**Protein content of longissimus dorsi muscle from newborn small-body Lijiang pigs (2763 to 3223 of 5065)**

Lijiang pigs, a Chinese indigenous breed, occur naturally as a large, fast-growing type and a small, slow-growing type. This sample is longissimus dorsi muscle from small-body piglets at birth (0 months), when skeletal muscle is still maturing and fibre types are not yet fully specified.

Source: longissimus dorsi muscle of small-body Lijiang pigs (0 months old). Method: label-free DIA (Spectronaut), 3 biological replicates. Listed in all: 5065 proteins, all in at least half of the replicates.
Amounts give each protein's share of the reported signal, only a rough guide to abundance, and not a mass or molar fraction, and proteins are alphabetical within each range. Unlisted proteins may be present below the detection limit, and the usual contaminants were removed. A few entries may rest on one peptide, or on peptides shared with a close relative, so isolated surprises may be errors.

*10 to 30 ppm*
alanyl-tRNA synthetase 2, mitochondrial (AARS2)
ATP binding cassette subfamily B member 8 (ABCB8)
ATP binding cassette subfamily C member 9 (ABCC9)
ATP binding cassette subfamily F member 2 (ABCF2)
acyl-CoA thioesterase 6 (ACOT6)
actin related protein 5 (ACTR5)
adhesion G protein-coupled receptor E5 (ADGRE5)
adiposis regulatory factor (ADIRF)
ADP dependent glucokinase (ADPGK)
ADP-ribosylarginine hydrolase (ADPRH)
ArfGAP with FG repeats 1 (AGFG1)
acylglycerol kinase (AGK)
argonaute RISC catalytic component 3 (AGO3)
1-acylglycerol-3-phosphate O-acyltransferase 1 (AGPAT1)
1-acylglycerol-3-phosphate O-acyltransferase 3 (AGPAT3)
amidohydrolase domain containing 2 (AMDHD2)
ankyrin repeat and KH domain containing 1 (ANKHD1)
anoctamin 6 (ANO6)
adaptor related protein complex 2 subunit alpha 2 (AP2A2)
adaptor related protein complex 3 subunit beta 1 (AP3B1)
Apolipoprotein M (APOM)
aquaporin 1 (Colton blood group) (AQP1)
ADP ribosylation factor interacting protein 1 (ARFIP1)
Rho GDP dissociation inhibitor beta (ARHGDIB)
ariadne RBR E3 ubiquitin protein ligase 1 (ARIH1)
ariadne RBR E3 ubiquitin protein ligase 2 (ARIH2)
armadillo repeat containing 1 (ARMC1)
armadillo repeat containing 10 (ARMC10)
armadillo repeat containing 8 (ARMC8)
acidic residue methyltransferase 1 (ARMT1)
actin related protein 2/3 complex subunit 1B (ARPC1B)
ARVCF delta catenin family member (ARVCF)
arginyltransferase 1 (ATE1)
autophagy related 3 (ATG3)
ATPase plasma membrane Ca2+ transporting 2 (ATP2B2)
ATPase H+ transporting V0 subunit a1 (ATP6V0A1)
ATPase H+ transporting V1 subunit H (ATP6V1H)
ataxin 7 like 3B (ATXN7L3B)
BCL2 associated X, apoptosis regulator (BAX)
BCAS2 pre-mRNA processing factor (BCAS2)
branched chain keto acid dehydrogenase E1 subunit beta (BCKDHB)
BAF chromatin remodeling complex subunit BCL7C (BCL7C)
BCL2 associated transcription factor 1 (BCLAF1)
BCS1 homolog, ubiquinol-cytochrome c reductase complex chaperone (BCS1L)
BLOC-1 related complex subunit 5 (BORCS5)
BRO1 domain and CAAX motif containing (BROX)
BSD domain containing 1 (BSDC1)
basic transcription factor 3 like 4 (BTF3L4)
chromosome 10 open reading frame 71 (C10orf71)
chromosome 6 C19orf54 homolog (C19orf54)
chromosome X C4orf3 homolog (C4orf3)
chromosome 4 C8orf82 homolog (C8orf82)
carbonic anhydrase 4 (CA4)
carbamoyl-phosphate synthetase 2, aspartate transcarbamylase, and dihydroorotase (CAD)
cell adhesion molecule 4 (CADM4)
cytosolic arginine sensor for mTORC1 subunit 2 (CASTOR2)
coiled-coil domain containing 43 (CCDC43)
coiled-coil domain containing 6 (CCDC6)
coiled-coil domain containing 97 (CCDC97)
CD2 associated protein (CD2AP)
CD59 glycoprotein (CD59)
cell division cycle 123 (CDC123)
CDC42 effector protein 4 (CDC42EP4)
cell division cycle 5 like (CDC5L)
CDP-diacylglycerol--inositol 3-phosphatidyltransferase (CDIPT)
CGG triplet repeat binding protein 1 (CGGBP1)
coiled-coil-helix-coiled-coil-helix domain containing 5 (CHCHD5)
charged multivesicular body protein 1A (CHMP1A)
charged multivesicular body protein 2A (CHMP2A)
charged multivesicular body protein 3 (CHMP3)
CDGSH iron sulfur domain 3 (CISD3)
cytoskeleton associated protein 5 (CKAP5)
caseinolytic mitochondrial matrix peptidase chaperone subunit X (CLPX)
cap methyltransferase 1 (CMTR1)
collagen type V alpha 3 chain (COL5A3)
COMM domain containing 2 (COMMD2)
COMM domain containing 3 (COMMD3)
coronin 1A (CORO1A)
cytochrome c oxidase assembly homolog COX15 (COX15)
cytochrome c oxidase assembly factor COX19 (COX19)
cytochrome c oxidase subunit 6A1 (COX6A1)
cleavage and polyadenylation specific factor 2 (CPSF2)
cleavage and polyadenylation specific factor 4 (CPSF4)
cellular repressor of E1A stimulateds 1 (CREG1)
CREB regulated transcription coactivator 1 (CRTC1)
crystallin zeta like 1 (CRYZL1)
casein kinase 1 alpha 1 (CSNK1A1)
cleavage stimulation factor subunit 2 tau variant (CSTF2T)
cleavage stimulation factor subunit 3 (CSTF3)
CTD nuclear envelope phosphatase 1 (CTDNEP1)
cardiotrophin 1 (CTF1)
CTP synthase 2 (CTPS2)
Pro-cathepsin H (CTSH)
Procathepsin L (CTSL)
CUE domain containing 2 (CUEDC2)
cytochrome b5 type B (CYB5B)
cytochrome b reductase 1 (CYBRD1)
cytoplasmic FMR1 interacting protein 1 (CYFIP1)
cytochrome P450 family 20 subfamily A member 1 (CYP20A1)
DAB adaptor protein 2 (DAB2)
Dynactin subunit 5 (DCTN5)
Dynactin subunit 6 (DCTN6)
DDRGK domain containing 1 (DDRGK1)
DExD-box helicase 21 (DDX21)
DExD-box helicase 39A (DDX39A)
DEAD-box helicase 42 (DDX42)
DEAD-box helicase 47 (DDX47)
deoxyribose-phosphate aldolase (DERA)
derlin 1 (DERL1)
DIS3 homolog, exosome endoribonuclease and 3'-5' exoribonuclease (DIS3)
DLG associated protein 4 (DLGAP4)
DnaJ heat shock protein family (Hsp40) member A1 (DNAJA1)
dynamin 1 (DNM1)
Dolichol-phosphate mannosyltransferase subunit 1 (DPM1)
dipeptidyl peptidase 9 (DPP9)
dihydropyrimidine dehydrogenase (DPYD)
DR1 associated protein 1 (DRAP1)
D-aminoacyl-tRNA deacylase 1 (DTD1)
dishevelled segment polarity protein 2 (DVL2)
DAZ interacting zinc finger protein 1 (DZIP1)
extracellular matrix protein 1 (ECM1)
enhancer of mRNA decapping 4 (EDC4)
eukaryotic elongation factor 2 kinase (EEF2K)
eukaryotic elongation factor, selenocysteine-tRNA specific (EEFSEC)
endonuclease/exonuclease/phosphatase family domain containing 1 (EEPD1)
EF-hand domain family member D1 (EFHD1)
Eukaryotic translation initiation factor 1b (EIF1B)
eukaryotic translation initiation factor 2B subunit delta (EIF2B4)
elaC ribonuclease Z 2 (ELAC2)
ectonucleotide pyrophosphatase/phosphodiesterase 1 (ENPP1)
mitochondrial ribosomal protein S35 (ENSSSCP00000000577.3)
serine and arginine rich splicing factor 11 (ENSSSCP00000004101.3)
late endosomal/lysosomal adaptor, MAPK and MTOR activator 4 (ENSSSCP00000008167.3)
cytoglobin (ENSSSCP00000018205.3)
ENSSSCP00000019021.3
ENSSSCP00000021220.2
folate receptor alpha (ENSSSCP00000022122.2)
DNA topoisomerase I (ENSSSCP00000023570.2)
ENSSSCP00000028205.4
S100 calcium binding protein A9 (ENSSSCP00000029038.2)
eukaryotic translation initiation factor 2B subunit alpha (ENSSSCP00000031641.2)
threonine aldolase 1 (ENSSSCP00000032074.1)
myosin light chain 1 (ENSSSCP00000035711.2)
ENSSSCP00000036105.3
proteasome assembly chaperone 2 (ENSSSCP00000036496.1)
ENSSSCP00000037376.2
laminin subunit alpha 2 (ENSSSCP00000038855.1)
ENSSSCP00000039213.1
ENSSSCP00000040761.3
selenoprotein H (ENSSSCP00000042612.1)
ENSSSCP00000043163.3
ENSSSCP00000044712.2
ENSSSCP00000045784.2
ENSSSCP00000047252.1
ENSSSCP00000047593.1
guided entry of tail-anchored proteins factor 4 (ENSSSCP00000048350.2)
syndecan 4 (ENSSSCP00000048536.2)
ENSSSCP00000051480.1
ENSSSCP00000053629.2
ENSSSCP00000055026.2
basic transcription factor 3 (ENSSSCP00000056222.2)
ENSSSCP00000061703.1
ENSSSCP00000061845.1
ENSSSCP00000063689.1
regulator of solute carriers 1 (ENSSSCP00000063844.1)
apoptotic chromatin condensation inducer 1 (ENSSSCP00000065054.1)
eukaryotic translation initiation factor 3 subunit K (ENSSSCP00000066624.1)
SRSF protein kinase 3 (ENSSSCP00000068725.2)
ENSSSCP00000071106.1
bolA family member 3 (ENSSSCP00000071250.1)
centromere protein V (ENSSSCP00000073255.1)
ENSSSCP00000075190.1
ENSSSCP00000076224.1
ENSSSCP00000076426.1
ENSSSCP00000077787.1
epoxide hydrolase 2 (EPHX2)
epsin 3 (EPN3)
exocyst complex component 2 (EXOC2)
coagulation factor XIII A chain (F13A1)
MAGUK p55 scaffold protein 1 (F8)
family with sequence similarity 120A (FAM120A)
family with sequence similarity 120B (FAM120B)
family with sequence similarity 98 member A (FAM98A)
Fc gamma receptor and transporter (FCGRT)
ficolin 2 (FCN2)
folate receptor beta (FOLR2)
FOS like 2, AP-1 transcription factor subunit (FOSL2)
FUS RNA binding protein (FUS)
glucose-6-phosphate dehydrogenase (G6PD)
galactose-1-phosphate uridylyltransferase (GALT)
GAR1 ribonucleoprotein (GAR1)
golgi associated kinase 1B (GASK1B)
glutamate-cysteine ligase modifier subunit (GCLM)
golgi associated, gamma adaptin ear containing, ARF binding protein 1 (GGA1)
gamma-glutamyltransferase 5 (GGT5)
GID complex subunit 8 homolog (GID8)
galactosidase beta 1 (GLB1)
G protein subunit alpha i1 (GNAI1)
G protein nucleolar 3 (GNL3)
glyceronephosphate O-acyltransferase (GNPAT)
glucosamine-6-phosphate deaminase 2 (GNPDA2)
golgin B1 (GOLGB1)
golgi reassembly stacking protein 2 (GORASP2)
glutathione peroxidase 3 (GPX3)
glutamate rich WD repeat containing 1 (GRWD1)
glutathione S-transferase alpha 4 (GSTA4)
GULP PTB domain containing engulfment adaptor 1 (GULP1)
glycogenin 2 (GYG2)
3-hydroxyacyl-CoA dehydratase 3 (HACD3)
HBS1 like translational GTPase (HBS1L)
Heme-binding protein 1 (HEBP1)
HECT and RLD domain containing E3 ubiquitin protein ligase 4 (HERC4)
huntingtin interacting protein 1 (HIP1)
holocarboxylase synthetase (HLCS)
hemicentin 2 (HMCN2)
high mobility group nucleosome binding domain 1 (HMGN1)
homer scaffold protein 2 (HOMER2)
homer scaffold protein 3 (HOMER3)
heat shock protein family B (small) member 11 (HSPB11)
heat shock protein family H (Hsp110) member 1 (HSPH1)
family with sequence similarity 126 member A (HYCC1)
immunoglobulin superfamily DCC subclass member 4 (IGDCC4)
insulin like growth factor 2 receptor (IGF2R)
insulin like growth factor binding protein 6 (IGFBP6)
inosine monophosphate dehydrogenase 1 (IMPDH1)
integrin subunit alpha 6 (ITGA6)
integrin subunit alpha V (ITGAV)
influenza virus NS1A binding protein (IVNS1ABP)
kelch repeat and BTB domain containing 11 (KBTBD11)
potassium voltage-gated channel subfamily E regulatory subunit 5 (KCNE5)
kinesin family member 1B (KIF1B)
kinesin light chain 4 (KLC4)
keratin 18 (KRT18)
keratinocyte associated protein 2 (KRTCAP2)
trans-L-3-hydroxyproline dehydratase (L3HYPDH)
lactamase beta (LACTB)
late endosomal/lysosomal adaptor, MAPK and MTOR activator 2 (LAMTOR2)
lipocalin 2 (LCN2)
lipid droplet assembly factor 1 (LDAF1)
LIM domain containing 1 (LIMD1)
LDL receptor related protein associated protein 1 (LRPAP1)
leucine rich repeat containing 38 (LRRC38)
LRR binding FLII interacting protein 2 (LRRFIP2)
LSM1 homolog, mRNA degradation associated (LSM1)
latent transforming growth factor beta binding protein 4 (LTBP4)
LYR motif containing 9 (LYRM9)
leucine zipper transcription factor like 1 (LZTFL1)
mannose-6-phosphate receptor, cation dependent (M6PR)
mannosidase alpha class 2A member 2 (MAN2A2)
microtubule associated protein tau (MAPT)
MARCKS like 1 (MARCKSL1)
matrilin 2 (MATN2)
methylcrotonyl-CoA carboxylase subunit 2 (MCCC2)
mediator of cell motility 1 (MEMO1)
mesenchyme homeobox 2 (MEOX2)
mitochondrial intermediate peptidase (MIPEP)
metabolism of cobalamin associated B (MMAB)
MMS19 homolog, cytosolic iron-sulfur assembly component (MMS19)
mannose receptor C-type 1 (MRC1)
mitochondrial ribosomal protein L11 (MRPL11)
mitochondrial ribosomal protein L15 (MRPL15)
mitochondrial ribosomal protein L22 (MRPL22)
mitochondrial ribosomal protein L28 (MRPL28)
mitochondrial ribosomal protein L39 (MRPL39)
mitochondrial ribosomal protein L4 (MRPL4)
mitochondrial ribosomal protein L46 (MRPL46)
mitochondrial ribosomal protein L50 (MRPL50)
mitochondrial ribosomal protein L54 (MRPL54)
mitochondrial ribosomal protein L58 (MRPL58)
mitochondrial ribosomal protein S10 (MRPS10)
mitochondrial ribosomal protein S11 (MRPS11)
mitochondrial ribosomal protein S2 (MRPS2)
mitochondrial ribosomal protein S30 (MRPS30)
mitochondrial ribosomal protein S5 (MRPS5)
Metallothionein-2A (MT2A)
mitochondrial amidoxime reducing component 2 (MTARC2)
myotubularin 1 (MTM1)
maturin, neural progenitor differentiation regulator homolog (MTURN)
microtubule associated scaffold protein 2 (MTUS2)
myelin expression factor 2 (MYEF2)
myosin IB (MYO1B)
N-alpha-acetyltransferase 15, NatA auxiliary subunit (NAA15)
N-alpha-acetyltransferase 20, NatB catalytic subunit (NAA20)
neurocalcin delta (NCALD)
neural cell adhesion molecule 1 (NCAM1)
nuclear receptor coactivator 5 (NCOA5)
nuclear receptor corepressor 2 (NCOR2)
nudE neurodevelopment protein 1 like 1 (NDEL1)
N-myc downstream regulated 1 (NDRG1)
nuclear factor I A (NFIA)
N-glycanase 1 (NGLY1)
nitric oxide synthase interacting protein (NOSIP)
nucleophosmin/nucleoplasmin 3 (NPM3)
nuclear respiratory factor 1 (NRF1)
nucleoside-triphosphatase, cancer-related (NTPCR)
NUBP iron-sulfur cluster assembly factor 2, cytosolic (NUBP2)
nudix hydrolase 5 (NUDT5)
nucleoporin 214 (NUP214)
nucleoporin 35 (NUP35)
nucleoporin 54 (NUP54)
nucleoporin 98 and 96 (NUP98)
2'-5'-oligoadenylate synthetase 1 (OAS1)
ORAI calcium release-activated calcium modulator 1 (ORAI1)
oligosaccharyltransferase complex non-catalytic subunit (OSTC)
OTU deubiquitinase 6B (OTUD6B)
OXA1L mitochondrial inner membrane protein (OXA1L)
proteasomal ATPase associated factor 1 (PAAF1)
pericentriolar material 1 (PCM1)
phosphodiesterase 2A (PDE2A)
pyruvate dehydrogenase kinase 4 (PDK4)
pyridoxal phosphatase (PDXP)
pelota mRNA surveillance and ribosome rescue factor (PELO)
protein geranylgeranyltransferase type I subunit beta (PGGT1B)
phosphatidylinositol glycan anchor biosynthesis class K (PIGK)
phosphatidylinositol glycan anchor biosynthesis class U (PIGU)
PITH domain containing 1 (PITHD1)
phospholipase A2 group VII (PLA2G7)
phospholipase C delta 1 (PLCD1)
Myelin proteolipid protein (PLP1)
plasmalemma vesicle associated protein (PLVAP)
polynucleotide kinase 3'-phosphatase (PNKP)
protein O-glucosyltransferase 3 (POGLUT3)
RNA polymerase II subunit B (POLR2B)
RNA polymerase II subunit D (POLR2D)
RNA polymerase II, I and III subunit H (POLR2H)
PPFIA binding protein 1 (PPFIBP1)
periplakin (PPL)
protein phosphatase, Mg2+/Mn2+ dependent 1L (PPM1L)
protein phosphatase methylesterase 1 (PPME1)
protein phosphatase 1 regulatory subunit 27 (PPP1R27)
protein phosphatase 2 regulatory subunit B'delta (PPP2R5D)
protein phosphatase 4 catalytic subunit (PPP4C)
protein phosphatase 6 catalytic subunit (PPP6C)
protein phosphatase 6 regulatory subunit 2 (PPP6R2)
peroxiredoxin 4 (PRDX4)
prolyl endopeptidase like (PREPL)
protein kinase AMP-activated non-catalytic subunit gamma 2 (PRKAG2)
Major prion protein (PRNP)
protein C receptor (PROCR)
pre-mRNA processing factor 31 (PRPF31)
pre-mRNA processing factor 4 (PRPF4)
pre-mRNA processing factor 6 (PRPF6)
phosphoribosyl pyrophosphate synthetase 2 (PRPS2)
proteasome 26S subunit, non-ATPase 10 (PSMD10)
prostaglandin reductase 1 (PTGR1)
prostaglandin-endoperoxide synthase 1 (PTGS1)
protein tyrosine kinase 2 (PTK2)
protein tyrosine phosphatase mitochondrial 1 (PTPMT1)
PWWP domain containing 3B (PWWP3B)
PYM homolog 1, exon junction complex associated factor (PYM1)
RAB2B, member RAS onco family (RAB2B)
RAB3 GTPase activating non-catalytic protein subunit 2 (RAB3GAP2)
RAB4A, member RAS onco family (RAB4A)
RAB4B, member RAS onco family (RAB4B)
Ran GTPase activating protein 1 (RANGAP1)
RAN guanine nucleotide release factor (RANGRF)
Ras-related protein Rap-2a (RAP2A)
Rap guanine nucleotide exchange factor 2 (RAPGEF2)
RNA binding motif protein 17 (RBM17)
RNA binding motif protein 22 (RBM22)
RNA binding motif protein 5 (RBM5)
retinol binding protein 4 (RBP4)
retinol dehydrogenase 14 (RDH14)
RELA proto-onco, NF-kB subunit (RELA)
regulator of cell cycle (RGCC)
RIC8 guanine nucleotide exchange factor A (RIC8A)
Rab interacting lysosomal protein like 1 (RILPL1)
RAB7A interacting MON1-CCZ1 complex subunit 1 (RIMOC1)
ring finger protein 1 (RING1)
ribonuclease A family member 4 (RNASE4)
ring finger protein 31 (RNF31)
replication protein A1 (RPA1)
replication protein A3 (RPA3)
ribonuclease P/MRP subunit p38 (RPP38)
ribosomal protein S29 (RPS29)
ribonucleotide reductase catalytic subunit M1 (RRM1)
ryanodine receptor 3 (RYR3)
Sin3A associated protein 18 (SAP18)
sodium voltage-gated channel beta subunit 1 (SCN1B)
serine carboxypeptidase 1 (SCPEP1)
SEC24 homolog D, COPII coat complex component (SEC24D)
serpin family A member 5 (SERPINA5)
serpin family A member 7 (SERPINA7)
splicing factor 3b subunit 6 (SF3B6)
SH3 domain containing GRB2 like, endophilin B2 (SH3GLB2)
Ski2 like RNA helicase (SKIC2)
WD repeat domain 61 (SKIC8)
solute carrier family 20 member 2 (SLC20A2)
solute carrier family 2 member 4 (SLC2A4)
solute carrier family 45 member 2 (SLC45A2)
Mothers against decapentaplegic homolog 4 (SMAD4)
SWI/SNF related, matrix associated, actin dependent regulator of chromatin subfamily c member 2 (SMARCC2)
small integral membrane protein 7 (SMIM7)
SMU1 DNA replication regulator and spliceosomal factor (SMU1)
SNF8 subunit of ESCRT-II (SNF8)
syntrophin beta 2 (SNTB2)
sorbin and SH3 domain containing 3 (SORBS3)
sorbitol dehydrogenase (SORD)
signal peptidase complex subunit 3 (SPCS3)
SPRY domain containing 4 (SPRYD4)
spectrin alpha, erythrocytic 1 (SPTA1)
sulfide quinone oxidoreductase (SQOR)
sequestosome 1 (SQSTM1)
signal recognition particle 14 (SRP14)
signal recognition particle 54 (SRP54)
signal recognition particle 9 (SRP9)
serine and arginine repetitive matrix 1 (SRRM1)
STE20 related adaptor beta (STRADB)
striatin interacting protein 2 (STRIP2)
STIP1 homology and U-box containing protein 1 (STUB1)
serine/threonine/tyrosine interacting like 2 (STYXL2)
synaptogyrin 1 (SYNGR1)
transporter 2, ATP binding cassette subfamily B member (TAP2)
transmembrane anterior posterior transformation 1 (TAPT1)
TBC1 domain family member 15 (TBC1D15)
tubulin folding cofactor E (TBCE)
transducin beta like 2 (TBL2)
transcription elongation factor A3 (TCEA3)
transcription elongation regulator 1 (TCERG1)
telomeric repeat binding factor 2 (TERF2)
transcription factor EB (TFEB)
THO complex 1 (THOC1)
translocase of inner mitochondrial membrane 10B (TIMM10B)
triokinase and FMN cyclase (TKFC)
transmembrane and coiled-coil domains 1 (TMCO1)
transmembrane protein 33 (TMEM33)
transmembrane protein 97 (TMEM97)
TRAF2 and NCK interacting kinase (TNIK)
transportin 3 (TNPO3)
TNF receptor-associated factor 6 (TRAF6)
trafficking protein particle complex subunit 6B (TRAPPC6B)
trafficking protein particle complex subunit 9 (TRAPPC9)
tripartite motif containing 47 (TRIM47)
tripartite motif containing 63 (TRIM63)
thyroid hormone receptor interactor 12 (TRIP12)
tRNA nucleotidyl transferase 1 (TRNT1)
tumor suppressing subtransferable candidate 4 (TSSC4)
thioredoxin domain containing 9 (TXNDC9)
ubiquitin like modifier activating enzyme 5 (UBA5)
ubiquitin conjugating enzyme E2 H (UBE2H)
ubiquitin family domain containing 1 (UBFD1)
ubiquilin 2 (UBQLN2)
ubiquilin 4 (UBQLN4)
ubiquitin protein ligase E3 component n-recognin 3 (UBR3)
ubiquinol-cytochrome c reductase complex assembly factor 1 (UQCC1)
ubiquinol-cytochrome c reductase complex assembly factor 2 (UQCC2)
uroporphyrinogen decarboxylase (UROD)
ubiquitin specific peptidase 25 (USP25)
ubiquitin specific peptidase 28 (USP28)
ubiquitin specific peptidase 39 (USP39)
UTP3 small subunit processome component (UTP3)
VPS16 core subunit of CORVET and HOPS complexes (VPS16)
VPS28 subunit of ESCRT-I (VPS28)
von Willebrand factor (VWF)
WD repeat and FYVE domain containing 1 (WDFY1)
WD repeat domain 45 (WDR45)
X-ray repair cross complementing 6 (XRCC6)
YTH N6-methyladenosine RNA binding protein 3 (YTHDF3)
zinc metallopeptidase STE24 (ZMPSTE24)
zinc finger protein 768 (ZNF768)
ZPR1 zinc finger (ZPR1)